SNX2, Sorting nexin-2, Oryctolagus cuniculus

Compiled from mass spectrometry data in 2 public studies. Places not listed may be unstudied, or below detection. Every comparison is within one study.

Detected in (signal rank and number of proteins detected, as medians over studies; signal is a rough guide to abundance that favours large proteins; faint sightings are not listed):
- liver (Oryctolagus cuniculus with Rabbit haemorrhagic disease virus)	no. 600 of 1200 (1 study)
- heart left ventricle	no. 1100 of 4300 (1 study)
- liver	no. 650 of 1100 (1 study)